Title: PA14_51600 (Uncharacterized protein), Pseudomonas aeruginosa [A0A0H2Z7S1]

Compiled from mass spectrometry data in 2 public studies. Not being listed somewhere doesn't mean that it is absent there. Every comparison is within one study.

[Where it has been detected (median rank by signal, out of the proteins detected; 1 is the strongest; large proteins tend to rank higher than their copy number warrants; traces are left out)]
pellicle biofilm  rank 810 of 1800 (1 study)
cultured cells  rank 2000 of 3300 (2 studies, 1600 to 2500)

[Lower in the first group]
24 h carbon starvation (after nitrogen starvation) vs 48 h nitrogen starvation, in Pseudomonas aeruginosa UCBPP-PA14 cells in MOPS minimal medium: 1.5× (n=4)